## Drosophila melanogaster CG5484-RB – CG5484, isoform B

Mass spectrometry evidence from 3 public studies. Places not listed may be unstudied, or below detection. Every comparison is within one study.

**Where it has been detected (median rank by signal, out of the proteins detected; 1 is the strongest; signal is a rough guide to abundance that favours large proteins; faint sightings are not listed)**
  S2R+ cells	#2300 of 4200 (1 study)

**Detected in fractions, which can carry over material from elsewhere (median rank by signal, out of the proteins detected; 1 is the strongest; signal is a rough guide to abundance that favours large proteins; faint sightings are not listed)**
  S2 cells, lipid droplets	#1000 of 4100 (1 study)
  L2-4 cells, membranes	#1100 of 3900 (1 study)